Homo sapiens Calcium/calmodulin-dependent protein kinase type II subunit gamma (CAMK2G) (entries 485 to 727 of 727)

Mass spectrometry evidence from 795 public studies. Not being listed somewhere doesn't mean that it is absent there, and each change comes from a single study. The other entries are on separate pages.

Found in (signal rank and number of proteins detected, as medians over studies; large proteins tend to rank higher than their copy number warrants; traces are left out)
- HAP1 cells  no. 4200 of 7100 (7 studies, 3500 to 4800)
- bone marrow plasma cells  no. 3900 of 5900 (1 study)
- tumor  no. 4000 of 6200 (1 study)
- esophagus  no. 3900 of 6000 (1 study)
- QBI-293 cells  no. 4200 of 7000 (1 study)
- A375 cells  no. 4100 of 6800 (7 studies, 2000 to 5100)
- SK-MEL-28 cells  no. 5200 of 11000 (1 study)
- interventricular septum  no. 3700 of 5400 (1 study)
- pancreas  no. 4100 of 6400 (1 study)
- HEL92.1.7 cells  no. 3900 of 5800 (1 study)
- 2-cell embryo  no. 4000 of 6100 (1 study)
- Flp-In 293 cells  no. 4500 of 7700 (1 study)
- iPSC-derived macrophages  no. 4400 of 7200 (2 studies, 3500 to 5300)
- H460 cells  no. 4200 of 6500 (1 study)
- OPM-2 cells  no. 4700 of 8100 (1 study)
- U251 cells  no. 4300 of 6600 (2 studies, 3400 to 5200)
- iPSC-derived cardiomyocytes  no. 4200 of 6500 (3 studies, 4100 to 4400)
- A2780 cells  no. 4600 of 7600 (2 studies, 4100 to 5100)
- iPSC-derived cardiac cells  no. 4400 of 6800 (1 study)
- MD55A3 cells  no. 4700 of 7700 (1 study)
- liver spheroids  no. 4100 of 5900 (1 study)
- BE(2)-C cells  no. 4600 of 7400 (1 study)
- midbrain organoids  no. 4300 of 6300 (1 study)
- embryoid bodies  no. 4600 of 7200 (1 study)
- HEK293 Flp-In cells  no. 5000 of 8400 (1 study)
- T-REx-293 cells  no. 5200 of 8900 (1 study)
- cultured breast cell line  no. 4600 of 6900 (1 study)
- pericytes  no. 4500 of 6500 (1 study)
- K029A cells  no. 4600 of 6600 (1 study)
- exocrine pancreas  no. 4700 of 6700 (1 study)
- Merkel cell carcinoma xenograft tumor (Homo sapiens with Mus musculus)  no. 6000 of 11000 (1 study)
- mammary xenograft tumor (Homo sapiens with Mus musculus)  no. 5300 of 8100 (1 study)
- SNU-C5 cells  no. 5500 of 8000 (1 study)
- SNU-C5 cells (Homo sapiens with Escherichia coli)  no. 5900 of 9100 (1 study)

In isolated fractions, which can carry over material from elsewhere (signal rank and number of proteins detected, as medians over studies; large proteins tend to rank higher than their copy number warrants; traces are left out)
- cerebral cortex, insoluble fraction  no. 11 of 1200 (1 study)
- frontal cortex, sarkosyl-insoluble fraction  no. 29 of 2100 (1 study)
- brain white matter, myelin  no. 50 of 4600 (1 study)
- middle frontal gyrus, membranes  no. 33 of 1700 (1 study)
- frontal cortex, extracellular matrix  no. 45 of 900 (1 study)
- cerebral cortex, sarkosyl-insoluble fraction  no. 77 of 1800 (1 study)
- subventricular zone, extracellular matrix  no. 56 of 700 (1 study)
- brain, sarkosyl-insoluble fraction  no. 110 of 2500 (1 study)
- angular gyrus, sarkosyl-insoluble fraction  no. 340 of 7500 (1 study)
- spinal cord, synaptoneurosomes  no. 320 of 5500 (1 study)
- brain, extracellular matrix  no. 180 of 1200 (1 study)
- spinal cord, insoluble fraction  no. 140 of 690 (1 study)
- parietal cortex, extracellular matrix  no. 130 of 590 (1 study)
- angular gyrus, Sarkosyl-soluble fraction  no. 350 of 4000 (1 study)
- H1299 cells, nuclear inclusions  no. 400 of 3300 (1 study)
- SK-BR-3 cells, membranes  no. 360 of 2500 (1 study)
- cerebral cortex, synaptoneurosomes  no. 570 of 5400 (1 study)
- Brodmann area 39 cortex, sarkosyl-insoluble fraction  no. 310 of 1200 (1 study)
- cerebral cortex, microvessels  no. 790 of 6100 (1 study)
- HEK293T cells, microsomes  no. 850 of 6400 (1 study)
- fetal cortex cerebroids, insoluble extracellular matrix fraction  no. 550 of 2500 (1 study)
- breast fibroblasts, extracellular vesicles  no. 510 of 1900 (1 study)
- white matter, extracellular vesicles  no. 710 of 3500 (1 study)
- brain, extracellular vesicles  no. 600 of 2400 (2 studies, 220 to 960)
- PC-3 cells, membranes  no. 920 of 4600 (1 study)
- neuroblastoma xenograft, plasma membrane  no. 850 of 3300 (1 study)
- LNCaP cells, extracellular vesicles  no. 1100 of 3800 (1 study)
- NGP cells, plasma membrane  no. 1500 of 5500 (1 study)
- IMR-90 cells, insoluble fraction  no. 1900 of 7300 (1 study)
- glioblastoma cells, mitochondria-associated membranes  no. 1900 of 7500 (1 study)

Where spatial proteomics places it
- ribosome (UniProt gives sarcoplasmic reticulum membrane)  CFBE41o- cells

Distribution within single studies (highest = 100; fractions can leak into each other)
- autonomic ganglia cancer cell lines 100, breast cancer cell lines 81, thyroid cancer cells 80, urinary tract cancer cells 78, down to skin cancer cell lines 39
- SK-BR-3 cells 100, HCC1187 cells 58, HCC70 cells 57, HCC1954 cells 49, down to MCF7 cells 36
- BT-20 cells 100, MDA-MB-157 cells 85, T47D cells 82, HCC38 cells 69, down to CAL-51 cells 47
- foreskin fibroblasts 100, induced pluripotent stem cells 53, embryoid bodies 42
- HT-29 cells 100, RKO cells 76, induced pluripotent stem cells 56
- KG-1 cells 100, MM6 cells 92, Mono-Mac-6 cells 84, ML-2 cells 81, down to SIG-M5 cells 25
- NALL-1 cells 100, COG-LL-394h cells 92, COG-LL-355h cells 90, KOPN-8 cells 77, down to TANOUE cells 30
- COG-LL-394h cells 100, NALL-1 cells 100, COG-LL-355h cells 83, RPMI-8402 cells 81, down to TANOUE cells 28
- SK-BR-3 cells membranes 100, Caco-2 cells membranes 31
- fractions of trophectoderm stem cells: nanovesicles 100, whole 48, extracellular vesicles 34
- CAL-33 cells 100, SK-N-AS cells 59, Jurkat cells 59, HEK293T cells 38
- U2OS cells 100, RPE1 cells 87, HCT116 cells 57, HEK293T cells 49
- PH5CH hepatocytes 100, HLE cells 79, HLF cells 74, HuH-1 cells 59, down to Hep3B cells 24
- Jurkat cells 100, BLM cells 98, MCF7 cells 83, A431 cells 76, down to SK-MEL-2 cells 41
- HPAC cells 100, PANC-1 cells 60, Panc 10.05 cells 59, AsPC-1 cells 31, down to MIA PaCa-2 cells 14
- PH5CM-LTb1 cells 100, PH5CH cells 92, PH5CH-LTm cells 86, HLE cells 74, down to Hep3B cells 22
- fractions of HEK293T cells: whole 100, microsomes 84, REEP5-positive ER membrane vesicles 46

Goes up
- gefitinib (48 h) vs untreated, both with control siRNA, in human A431 epidermoid carcinoma cells: 1.3-fold (n=3)
- gefitinib (48 h) vs untreated, both with BCL6 siRNA, in human A431 epidermoid carcinoma cells: 1.4-fold (n=3)
- osteogenic induction for 14 days vs growth medium (day 0), mock control cells, in human ASC/TERT1 adipose-derived mesenchymal stem cells carrying an empty vector: 1.6-fold (n=3)
- 7 days storage vs immediate processing, citrate tube, in large extracellular vesicles isolated from blood plasma of healthy adults: quantified only in Citrate 7 d (n=3)
- day 70 vs day 0 of differentiation, in human cerebral organoids derived from stem cells: 1.6-fold (n=4)
- day 120 vs day 0 of differentiation, in human cerebral organoids derived from stem cells: 2.1-fold (n=4)
- cortical organoids (IDMA medium) vs undifferentiated iPSCs, in 10-week cortical organoids differentiated from human induced pluripotent stem cells vs human induced pluripotent stem cells (UCLiOO017-A-1 line): 4.3-fold (n=3)
- cortical organoids (BrainPhys medium) vs undifferentiated iPSCs, in 10-week cortical organoids differentiated from human induced pluripotent stem cells vs human induced pluripotent stem cells (UCLiOO017-A-1 line): 2.1-fold (n=3)
- 14 days of differentiation (PBS) vs undifferentiated, in human neural stem cells differentiated in culture for 14 days vs human neural stem cells in culture: 1.7-fold (n=3)
- 120 days of differentiation vs undifferentiated stem cells, in human neocortex-derived neuroepithelial stem cell cultures: 4.2-fold (n=2)
- embryoid body differentiation vs undifferentiated stem cells, in embryoid bodies differentiated from human HS980 embryonic stem cells vs human HS980 embryonic stem cells: 1.4-fold (n=3)
- neoplastic parenchyma vs histologically healthy acinar parenchyma, in microdissected parenchymal regions of pancreas from pancreatic ductal adenocarcinoma patients: 8.1-fold (n=9)
- auranofin vs untreated control, in human HCT116 colorectal carcinoma cells: 1.6-fold (n=3)
- NDUFB10 knockout vs wild type, in human HEK293T cells: 1.5-fold (n=3)
- testosterone, follistatin and myokine cocktail combined vs untreated, in human embryonic stem cell-derived skeletal muscle myotubes (GENEA016 line) differentiated in culture: 1.7-fold (n=3)
- follistatin vs untreated, in human embryonic stem cell-derived skeletal muscle myotubes (GENEA016 line) differentiated in culture: 1.6-fold (n=3)
- venetoclax-azacitidine resistant subline vs parental, in human HL-60 acute myeloid leukemia cells: 1.9-fold (n=4)
- ionizing radiation-induced senescence vs proliferating cells, in human hTERT RPE-1 retinal pigment epithelial cells: 2.1-fold (n=4)
- induced hepatocytes vs iPSCs, both control, in induced hepatocytes differentiated from human iPSCs in culture vs human induced pluripotent stem cells: 1.7-fold (n=5)
- Ngn2-induced neurons (18 days) vs hiPSCs, in human hiPSC-derived Ngn2-induced neurons vs human hiPSCs: 9.7-fold (n=2)
- day 2 vs day 0 of neuronal differentiation, in H9 human embryonic stem cells differentiating into induced neurons by NGN2 induction: 1.5-fold (n=2)
- day 4 vs day 0 of neuronal differentiation, in H9 human embryonic stem cells differentiating into induced neurons by NGN2 induction: 2-fold (n=2)
- day 6 vs day 0 of neuronal differentiation, in H9 human embryonic stem cells differentiating into induced neurons by NGN2 induction: 2.2-fold (n=2)
- day 8 vs day 0 of neuronal differentiation, in H9 human embryonic stem cells differentiating into induced neurons by NGN2 induction: 1.7-fold (n=2); this study has 2 more such comparisons
- 9 days of differentiation vs undifferentiated iPSCs, in human iPSC-derived NGN2-induced glial-free excitatory neurons (igNeurons) differentiated from iPSCs: 2.4-fold (n=3)
- day 15 vs day 9 of differentiation, in human iPSC-derived NGN2-induced glial-free excitatory neurons (igNeurons) differentiated from iPSCs: 2-fold (n=3)
- day 40 neurons vs undifferentiated iPSCs, in human iPSC-derived NGN2-induced glial-free excitatory neurons (igNeurons) differentiated from iPSCs: 7.4-fold (n=3)
- day 7 of neuronal induction vs undifferentiated iPSCs, in human iPSC-derived cells carrying doxycycline-inducible NGN2, cultured feeder-free: 3.9-fold (n=3)
- day 14 of neuronal induction vs undifferentiated iPSCs, in human iPSC-derived cells carrying doxycycline-inducible NGN2, cultured feeder-free: 5.3-fold (n=3)
- day 17 of differentiation vs day 0, in human induced pluripotent stem cells differentiated into keratinocytes in culture: 2.6-fold (n=5)
- day 7 of neuronal differentiation vs undifferentiated iPSCs, in human KOLF2.1J iPSCs differentiated into neurons in culture: 2-fold (n=5)
- day 10 of neuronal differentiation vs undifferentiated iPSCs, in human KOLF2.1J iPSCs differentiated into neurons in culture: 3.3-fold (n=5)
- day 14 of neuronal differentiation vs undifferentiated iPSCs, in human KOLF2.1J iPSCs differentiated into neurons in culture: 5.4-fold (n=5)
- day 21 of neuronal differentiation vs undifferentiated iPSCs, in human KOLF2.1J iPSCs differentiated into neurons in culture: 6.5-fold (n=5)
- day 28 of neuronal differentiation vs undifferentiated iPSCs, in human KOLF2.1J iPSCs differentiated into neurons in culture: 10-fold (n=5)
- day 5 vs day 0 of doxycycline-induced NGN3 differentiation, in human NGN3-inducible iPSC-derived neurons (NGN3m line) differentiated in culture: 1.9-fold (n=3)
- day 5 vs day 3 of doxycycline-induced NGN3 differentiation, in human NGN3-inducible iPSC-derived neurons (NGN3m line) differentiated in culture: 2-fold (n=3)
- day 17 of differentiation vs day 0 iPSCs, in human Ff-I01 iPSCs differentiated into hepatocyte-like cells in 2D culture: 1.6-fold (n=2)
- day 21 of differentiation vs day 0 iPSCs, in human Ff-I01 iPSCs differentiated into hepatocyte-like cells in 2D culture: 1.7-fold (n=3)
- apical-out suspension culture vs Matrigel culture, both in differentiation medium for 6 days, in human jejunal enteroids derived from adult stem cells: 2.2-fold (n=4)
- 10-fold excess cysteine vs complete medium (24 h), in human K562 cells: 1.9-fold (n=4)
- differentiation day 3 (72 h) vs proliferating myoblasts (day -1), in immortalized human KM155C25 skeletal muscle satellite cells: 1.4-fold (n=3)
- differentiation day 4 (96 h) vs proliferating myoblasts (day -1), in immortalized human KM155C25 skeletal muscle satellite cells: 1.8-fold (n=3)
- day 15 of differentiation vs day 0, wild type, in human LUHMES cells differentiated towards neurons in culture: 2.8-fold (n=3)
- TGF-β1 (10 days) vs untreated, in human MCF10A cells: 1.3-fold (n=2)
- NEDD4 siRNA knockdown vs control siRNA, in human MDA-MB-231 breast cancer cells: 1.3-fold (n=3)
- palbociclib (7 days) vs DMSO, in serum-containing medium, in human MDA-MB-231 breast cancer cells: 1.7-fold (n=2)
- palbociclib (7 days) vs DMSO, serum-free medium for the last 24 h, in human MDA-MB-231 breast cancer cells: 1.7-fold (n=3)
- day 59 duct-like organoids vs day 13 pancreatic progenitors, in pancreatic cells differentiated in vitro from human embryonic stem cell line HUES8: 1.5-fold (n=3)
- 500 nM brequinar (7 days) vs DMSO, in human PaTu-8902 pancreatic cancer cells: 1.5-fold (n=3)
- 5 uM brequinar (7 days) vs DMSO, in human PaTu-8902 pancreatic cancer cells: 1.7-fold (n=3)
- PC3 prostate cancer cells vs benign RWPE-1 cells, both in MEM, in human PC3 prostate cancer cells vs human RWPE-1 benign prostate epithelial cells: 2.3-fold (n=3)
- day 3 vs day 0 of neuronal induction, 2D culture, in human ReNcell neural stem cells differentiated into neurons: 1.8-fold (n=2)
- day 8 vs day 0 of neuronal induction, 2D culture, in human ReNcell neural stem cells differentiated into neurons: 4.5-fold (n=2)
- day 18 vs day 0 of neuronal induction, 2D culture, in human ReNcell neural stem cells differentiated into neurons: 4.6-fold (n=2)
- day 3 vs day 0 of neuronal induction, 3D culture, in human ReNcell neural stem cells differentiated into neurons: 2.2-fold (n=2); this study has 2 more such comparisons
- palbociclib alone (enlarged) vs palbociclib plus Torin1 for 6 days, in human RPE1 cells arrested in G1 with palbociclib: 1.4-fold (n=3)
- retinoic acid (7 days) vs vehicle, in human SH-SY5Y neuroblastoma cells: quantified only in RA 7 d (n=3)
- differentiated vs undifferentiated, wild type, in human SH-SY5Y neuroblastoma cells: 2.7-fold (n=3)
- abrocitinib 4 weeks vs before treatment, lesional skin, in skin tape strips from adults with moderate-to-severe atopic dermatitis, abrocitinib arm: 2.1-fold (n=11)
- day 90 vs day 60, in intact dorsal forebrain-enriched telencephalic organoids grown from human H9 embryonic stem cells: 1.3-fold (n=3)
- 2% DMSO vs N2B27 medium without DMSO, in human naive pluripotent stem cells differentiated in 2D culture toward trophectoderm: 1.6-fold
- aging vs control, in human WI-38 fibroblast cells: 2.2-fold

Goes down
- 22Rv1 prostate cancer cells vs benign RWPE-1 cells, both in MEM, in human 22Rv1 prostate cancer cells vs human RWPE-1 benign prostate epithelial cells: 2.7-fold (n=3)
- HIV-1 and SARS-CoV-2 co-infection vs mock, in primary human brain astrocytes cultured from healthy cortical tissue: 1.4-fold (n=3)
- EBV infection (2 days) vs uninfected, in primary B cells isolated from human peripheral blood and cultured: 1.6-fold (n=3)
- EBV infection (4 days) vs uninfected, in primary B cells isolated from human peripheral blood and cultured: 2.3-fold (n=3)
- EBV infection (7 days) vs uninfected, in primary B cells isolated from human peripheral blood and cultured: 2.1-fold (n=3)
- EBV infection (14 days) vs uninfected, in primary B cells isolated from human peripheral blood and cultured: 2-fold (n=3)
- ARDS vs healthy control, in sorted CD14++CD16- classical blood monocytes of adults: 3.4-fold (n=4)
- development group (neonates and infants) vs children and adults, in brain microvessels isolated from post-mortem human cortex: 1.7-fold (n=10)
- Toxoplasma gondii infection vs uninfected, in cultured human cells: 1.9-fold (n=6)
- LIN28B siRNA vs non-targeting control siRNA, in human Daoy medulloblastoma cells: 1.6-fold (n=3)
- MG132 vs DMSO in complete medium, in human HEK293T cells: 1.7-fold (n=4)
- MG132 vs DMSO in cysteine-free medium, in human HEK293T cells: 1.7-fold (n=4)
- HCMV infection (72 h) vs mock, in wild-type cells, in human HFF-1 foreskin fibroblasts: 1.5-fold (n=4)
- iPSC 201B7 vs parental dermal fibroblasts, in human induced pluripotent stem cells 201B7 vs human dermal fibroblasts HDF1388 in culture: 3.5-fold (n=3)
- aneurysm tissue without thrombus vs control aorta, in infrarenal abdominal aorta tissue from human adults: 4.9-fold (n=5)
- passage 0 vs day 17 of differentiation, in human induced pluripotent stem cells differentiated into keratinocytes in culture: 1.8-fold (n=5)
- day 1 vs day 0 of doxycycline-induced NGN3 differentiation, in human NGN3-inducible iPSC-derived neurons (NGN3m line) differentiated in culture: 1.5-fold (n=3)
- imatinib-resistant ImR vs parental K562, both drug-free, in human K562 chronic myeloid leukemia cells and their imatinib-resistant derivative ImR: 1.4-fold (n=4)
- LNCaP prostate cancer cells vs benign RWPE-1 cells, both in MEM, in human LNCaP prostate cancer cells vs human RWPE-1 benign prostate epithelial cells: 3.2-fold (n=3)
- large cell neuroendocrine carcinoma vs adenocarcinoma, in early-stage non-small cell lung cancer tumours: 1.4-fold (n=10)
- KSFM vs MEM culture medium in RWPE-1 cells, in human RWPE-1 benign prostate epithelial cells: 1.8-fold (n=3)
- 500 nM decitabine vs untreated, in human SKOV3-IP1 ovarian cancer cells: 1.9-fold (n=3)
- reconditioning with whole blood vs decellularized, in tissue-engineered human veins: 1.7-fold (n=15)
- etoposide-resistant WERI-ETOR vs parental WERI-RB1, in human WERI-RB1 retinoblastoma cells: 2.1-fold (n=5)

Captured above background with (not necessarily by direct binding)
- anti-pS65-Ub IP vs IgG isotype control IP, in anti-ubiquitin-pS65 and control IgG immunoprecipitates from frontal cortex of Alzheimer's disease patients: 4-fold (n=5)
- L444P GCase pull-down vs empty vector control, in anti-FLAG pull-downs from human Flp-In T-REx HEK293 cells inducibly expressing V5-FLAG-tagged GCase or empty vector: 4-fold (n=2)
- BirA*-LSD1 pull-down vs BirA*-NLS, in streptavidin pull-downs from human HEK293T cells transiently expressing BirA* fusion proteins: 2.3-fold (n=3)
- HDAC1-BirA* pull-down vs BirA*-NLS, in streptavidin pull-downs from human HEK293T cells transiently expressing BirA* fusion proteins: 2.5-fold (n=3)
- BirA*-PHF21A pull-down vs BirA*-NLS, in streptavidin pull-downs from human HEK293T cells transiently expressing BirA* fusion proteins: 3.8-fold (n=3)
- 1 µM XO44 probe vs no probe (DMSO only), in XO44 probe pull-downs from human MV4-11 cells: quantified only in Probe only (n=2)
- anti-KMT9α pull-down vs rabbit IgG, in anti-rabbit IgG and antibody pull-downs from human PC-3M prostate cancer cells: 170-fold (n=3)
- surface-biotinylated capture vs control capture, normoxia, in streptavidin pull-downs from human U87MG glioma cells: quantified only in Surface normoxia (n=3)
- surface-biotinylated capture vs control capture, hypoxia, in streptavidin pull-downs from human U87MG glioma cells: quantified only in Surface hypoxia (n=3)
- endocytosed biotinylated capture vs control capture, hypoxia, in streptavidin pull-downs from human U87MG glioma cells: quantified only in Endocytosed hypoxia (n=3)

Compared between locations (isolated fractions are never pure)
- blood outgrowth endothelial cells vs umbilical vein endothelial cells, both untreated, in Homo sapiens: 1.6-fold higher (n=3)
- nucleus vs cytosol, resting cells, in Homo sapiens CD4+ T cells: 3.4-fold lower (n=3)
- membrane/organelle fraction vs cytosol, resting cells, in Homo sapiens CD4+ T cells: 2.6-fold lower (n=3)
- CD8+ T cells vs B cells, in Homo sapiens: 3.2-fold higher (n=4)
- cultured fibroblasts vs cultured keratinocytes, in Homo sapiens: 2.7-fold higher (n=5)
- fibroblasts vs iPSCs, in Homo sapiens: 1.8-fold higher (n=3)
- foreskin fibroblasts vs HS980 embryonic stem cells, in Homo sapiens: 1.3-fold higher (n=3)
- HepG2 cells vs PH5CH hepatocytes, in Homo sapiens: 2.6-fold lower (n=3)
- HT-29 cells vs iPSCs, in Homo sapiens: 1.8-fold higher (n=3)
- CD44-negative GLAST-negative oligodendrocyte-like cells vs CD44-positive GLAST-positive astrocyte-like cells, in sorted cells of the IDH1-mutant astrocytoma-derived line LGG275 after growth factor withdrawal: 2.3-fold lower (n=3)
- blood vessels vs alveoli, in laser-microdissected formalin-fixed paraffin-embedded lung sections from people with idiopathic pulmonary fibrosis: 5.3-fold higher (n=3)
- hSYN1::dTomato+ neurons vs SOX2::EGFP+ progenitors at day 40, in Homo sapiens: 1.4-fold higher (n=3)
- hSYN1::dTomato+ neurons vs SOX2::EGFP+ progenitors at day 60, in Homo sapiens: 1.6-fold higher (n=3)
- hSYN1::dTomato+ neurons vs SOX2::EGFP+ progenitors at day 90, in Homo sapiens: 1.6-fold higher (n=3)
- hSYN1::dTomato+ neurons vs SOX2::EGFP+ progenitors at day 120, in Homo sapiens: 1.9-fold higher (n=3)
- islets vs exocrine tissue, non-pregnant, in Homo sapiens: 1.9-fold higher (n=6)
- PC3 vs 22RV1 cells, both vehicle controls in full medium, in Homo sapiens: 12-fold higher (n=2)
- RKO cells vs iPSCs, in Homo sapiens: 1.4-fold higher (n=3)
- extruded nanovesicles vs whole cell lysate, in Homo sapiens trophectoderm stem cells: 1.7-fold higher (n=5)

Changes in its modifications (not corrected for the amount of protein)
- S280 phosphorylation (Q13555): long-term estrogen-deprived (LTED) vs parental, both serum-starved and unstimulated, in human MCF7 breast cancer cells: 10-fold higher (n=3)
- S311 phosphorylation (Q13555): 10% serum (10 min) vs untreated, in human BT-474 cells: 3.1-fold lower (n=4)
- S311 phosphorylation (Q13555): 10% serum (10 min) vs untreated, in human DLD-1 cells: 3.6-fold lower (n=4)
- S311 phosphorylation (Q13555): okadaic acid vs untreated, in human retinal pigment epithelial cells: 3-fold higher (n=3)
- S315 phosphorylation (Q13555): brigatinib (2.5 µM, 24 h) vs untreated, in human OVCAR-8 ovarian cancer cells: 7.4-fold lower (n=3)
- S349 phosphorylation (Q13555): HBSS starvation (1 h) vs fed DMEM, in human A549 cells: 4.2-fold higher (n=6)
- S349 phosphorylation (Q13555): 10% serum (10 min) vs untreated, in human cardiac myocytes (HCM) in culture: 2.5-fold lower (n=4)
- S349 phosphorylation (Q13555): 10% serum (10 min) vs untreated, in human HaCaT cells: 4-fold lower (n=4)
- S381 phosphorylation (Q13555): cisplatin for 24 h vs untreated, V5-CT45 cells, in human OVCAR5 ovarian cancer cells: 2.6-fold higher (n=4)
- S384 phosphorylation (Q13555): HBSS starvation (1 h) vs fed DMEM, in human A549 cells: 3-fold higher (n=6)
- S384 phosphorylation (Q13555): brigatinib (2.5 µM, 24 h) vs untreated, in human OVCAR-8 ovarian cancer cells: 11-fold lower (n=3)
- S384 phosphorylation (Q13555): SCF (30 min) vs untreated, in human skin-derived mast cells cultured from skin: 1.9-fold lower (n=3)
- S384 phosphorylation (Q13555): SCF (30 min) vs untreated, in human skin-derived mast cells cultured from foreskin tissue: 1.9-fold lower (n=3)
- S419 phosphorylation (Q13555): 10% serum (10 min) vs untreated, in human BT-474 cells: 3.1-fold lower (n=4)
- S419 phosphorylation (Q13555): 10% serum (10 min) vs untreated, in human cardiac myocytes (HCM) in culture: 1.8-fold lower (n=4)
- S419 phosphorylation (Q13555): 10% serum (10 min) vs untreated, in human DLD-1 cells: 2.7-fold lower (n=4)
- S419 phosphorylation (Q13555): 10% serum (10 min) vs untreated, in human ML-1 cells: 1.6-fold lower (n=4)
- S419 phosphorylation (Q13555): DYRK1B-SFB overexpression (doxycycline, 36 h) vs DYRK1B control line, in human RPE1 epithelial cells: 2.9-fold higher (n=2)
- S419 phosphorylation (Q13555): DYRK1A(WT)-SFB overexpression vs parental, in human RPE-1 retinal pigment epithelial cells: 1.4-fold higher (n=4)
- S419 phosphorylation (Q13555): 2 µM rosiglitazone vs solvent control, in differentiated human SGBS adipocytes at day 12: quantified only in rosiglitazone (n=4)
- T287 phosphorylation (Q13555): 30 min anti-IgM stimulation vs unstimulated, both with DMSO solvent, in human BL-2 Burkitt lymphoma cells: 3.8-fold lower (n=2)
- T287 phosphorylation (Q13555): 10% serum (10 min) vs untreated, in human BT-474 cells: 1.8-fold lower (n=4)
- T287 phosphorylation (Q13555): 10% serum (10 min) vs untreated, in human cardiac myocytes (HCM) in culture: 1.9-fold lower (n=4)
- T287 phosphorylation (Q13555): 10% serum (10 min) vs untreated, in human DLD-1 cells: 2.4-fold lower (n=4)
- T287 phosphorylation (Q13555): 10% serum (10 min) vs untreated, in human ML-1 cells: 2-fold lower (n=4)
- T287 phosphorylation (Q13555): cisplatin for 24 h vs untreated, V5 control cells, in human OVCAR5 ovarian cancer cells: 3.7-fold lower (n=4)
- T287 phosphorylation (Q13555): vvDD-IL2 vaccinia virus infection vs mock, in human PANC-1 pancreatic carcinoma cells: 1.6-fold higher (n=4)
- T287 phosphorylation (Q13555): DYRK1B-SFB overexpression (doxycycline, 36 h) vs DYRK1B control line, in human RPE1 epithelial cells: 1.5-fold higher (n=2)
- T287 phosphorylation (Q13555): DYRK1A(WT)-SFB overexpression vs parental, in human RPE-1 retinal pigment epithelial cells: 1.4-fold higher (n=4)
- T287 phosphorylation (Q13555): kinase-dead DYRK1A(K188R)-SFB vs wild-type DYRK1A-SFB overexpression, in human RPE-1 retinal pigment epithelial cells: 1.5-fold lower (n=4)
- T287 phosphorylation (Q13555): SCF (30 min) vs untreated, in human skin-derived mast cells cultured from skin: 1.5-fold lower (n=3)
- T287 phosphorylation (Q13555): SCF (30 min) vs untreated, in human skin-derived mast cells cultured from foreskin tissue: 1.5-fold lower (n=3)
- T306 phosphorylation (Q13555): okadaic acid vs untreated, in human retinal pigment epithelial cells: 3.1-fold higher (n=3)
- T369 phosphorylation (Q13555): 10% serum (10 min) vs untreated, in human BT-474 cells: 1.9-fold lower (n=4)
- T369 phosphorylation (Q13555): 10% serum (10 min) vs untreated, in human DLD-1 cells: 1.8-fold lower (n=4)
- T369 phosphorylation (Q13555): 10% serum (10 min) vs untreated, in human ML-1 cells: 2.1-fold lower (n=4)
- T37 phosphorylation (Q13555): USP7 inhibitor (2 h) vs untreated, in human retinal pigment epithelial cells: 1.5-fold higher (n=3)
- T37 phosphorylation (Q13555): USP7 inhibitor (4 h) vs untreated, in human retinal pigment epithelial cells: 1.7-fold higher (n=2)
- T382 phosphorylation (Q13555): 10% serum (10 min) vs untreated, in human MIA PaCa-2 cells: 30-fold lower (n=4)
- T382 phosphorylation (Q13555): cisplatin for 24 h vs untreated, V5 control cells, in human OVCAR5 ovarian cancer cells: 1.8-fold higher (n=4)
- T382 phosphorylation (Q13555): cisplatin for 24 h vs untreated, V5-CT45 cells, in human OVCAR5 ovarian cancer cells: 2.2-fold higher (n=4)
- T382 phosphorylation (Q13555): brigatinib (2.5 µM, 1 h) vs untreated, in human OVCAR-8 ovarian cancer cells: 3.7-fold lower (n=3)
- T382 phosphorylation (Q13555): brigatinib (2.5 µM, 24 h) vs untreated, in human OVCAR-8 ovarian cancer cells: 3.9-fold lower (n=3)
- T388 phosphorylation (Q13555): SCF (30 min) vs untreated, in human skin-derived mast cells cultured from skin: 1.7-fold lower (n=3)
- T388 phosphorylation (Q13555): SCF (30 min) vs untreated, in human skin-derived mast cells cultured from foreskin tissue: 1.7-fold lower (n=3)